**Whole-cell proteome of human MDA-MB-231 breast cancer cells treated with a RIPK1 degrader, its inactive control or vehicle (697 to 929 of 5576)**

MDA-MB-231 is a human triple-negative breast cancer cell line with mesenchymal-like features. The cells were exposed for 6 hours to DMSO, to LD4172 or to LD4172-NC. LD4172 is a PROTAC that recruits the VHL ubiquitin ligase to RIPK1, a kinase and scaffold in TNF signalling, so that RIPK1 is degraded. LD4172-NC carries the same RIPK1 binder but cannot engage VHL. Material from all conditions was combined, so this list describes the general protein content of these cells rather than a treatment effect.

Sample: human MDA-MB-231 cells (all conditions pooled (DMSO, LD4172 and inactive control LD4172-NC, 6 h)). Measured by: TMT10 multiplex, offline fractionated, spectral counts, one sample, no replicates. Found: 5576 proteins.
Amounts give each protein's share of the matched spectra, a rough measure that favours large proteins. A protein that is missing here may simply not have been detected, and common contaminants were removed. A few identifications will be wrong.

Symbol	Abundance (ppm)
SPECC1L	310
SAMHD1	310
UGGT1	310
DHX16	310
UBA2	310
PPP4R1	310
EVPL	310
MDC1	310
DNAJC3	310
MCM7	310
ACOT7	310
UBE2V1	310
DOP1B	290
OSBP	290
SERPINB6	290
TXLNA	290
DLD	290
ARHGEF12	290
MYO1B	290
FMNL1	290
EIF5B	290
SETX	290
ZC3HAV1	290
PLCG1	290
OPTN	290
PTPN12	290
GLS	290
DIDO1	290
PLEKHA5	290
DCTN2	290
IFIT1	290
NUP155	290
EIF3D	290
NDRG1	290
RPL8	290
RBM12	290
DIP2B	290
RAB3GAP2	290
DDX24	290
KIFC1	290
TAF15	290
ARHGAP45	290
MTCL2	290
CCAR2	290
TBC1D9B	290
PITRM1	290
DDX1	290
NAPA	290
VASP	290
GOT2	290
ACSL4	290
RAB3GAP1	290
BCAP31	290
HCFC1	290
OTUB1	290
H1-4	290
PFAS	290
PPFIA1	290
MYO9B	290
ZNF638	290
DLAT	290
SEC24C	290
SUCLG2	290
SCAF11	290
RANBP3	290
GOLM1	290
KMT2A	290
TRA2B	290
BTAF1	290
SRSF2	290
EML4	290
AP3B1	290
MELTF	290
APLP2	290
CCDC6	290
IKBIP	290
H6PD	280
STOML2	280
SNX6	280
FTSJ3	280
PPP1R18	280
P3H1	280
PSMA1	280
NOP2	280
ARHGEF28	280
GOLIM4	280
PHLDB1	280
SHTN1	280
ARHGEF18	280
TCOF1	280
ATRX	280
PIK3C2A	280
RPS10	280
CAVIN1	280
SEPTIN2	280
PSMA3	280
PGM2	280
STK10	280
USP5	280
LIG3	280
TBL3	280
UBE2O	280
PHIP	280
SLMAP	280
MACROH2A1	280
SDHB	280
DDX54	280
GSTM3	280
ZNFX1	280
NUB1	280
TBCA	280
CPSF1	280
TOP2B	280
TPM1	280
PABPC4	280
YWHAH	280
PTPN1	280
YWHAG	280
ANXA11	280
NUP188	280
DYNC1I2	280
TBCD	280
TACC3	280
PSMD12	280
VPS35	280
IFIT3	280
P4HA1	280
GNL2	280
RANGAP1	280
GSS	280
EPS8	280
CUL3	280
NOTCH2	280
SEC22B	280
PSME1	280
PPA1	280
FRYL	280
COLGALT1	280
WDFY3	280
EXOSC10	280
EPHA2	280
GTF2I	280
ACAD9	280
DSG2	280
RPL31	260
LDHB	260
NUP214	260
HGS	260
RPS15A	260
ADAM10	260
PPFIBP1	260
ARHGAP5	260
ADPRS	260
ELAVL1	260
PLOD3	260
RNF214	260
NCAPD2	260
GNE	260
PACSIN2	260
RALY	260
ACAA2	260
DNAJB1	260
PSMC3	260
FH	260
VPS13C	260
PPP1R13L	260
CUL5	260
RPS14	260
UBE2N	260
HLA-B	260
GDI2	260
SERBP1	260
PSMB1	260
LMAN1	260
SETD3	260
CD55	260
ERP29	260
EHBP1	260
PES1	260
LRRC59	260
VBP1	260
ABLIM1	260
APEX1	260
RASAL2	260
TNRC6B	260
RBM39	260
KIF23	260
MORF4L2	260
CSTF2T	260
GTPBP4	260
GFM1	260
GOLGA5	260
SART3	260
ASPH	260
PSMC1	260
NCAPH	260
LDLR	260
STAT1	260
UBE4B	260
ALDH7A1	260
METAP2	260
PPP3CA	260
AIMP1	260
NUFIP2	260
NAA25	260
DDX10	260
NEXN	260
CTPS1	260
STAU1	260
SMARCA1	260
BUB1B	260
KIF2A	260
PALM2AKAP2	260
CDKN2AIP	260
ARHGAP35	260
LAMC2	260
DDX50	250
SAFB	250
TOMM34	250
SEC24D	250
CD59	250
PPP1R7	250
STAT3	250
WARS1	250
EIF3F	250
RPL27	250
FABP5	250
EIF3I	250
CLIC4	250
ACTA2/ACTG2/ACTC1	250
PGAM1	250
PALS1	250
ATP2B4	250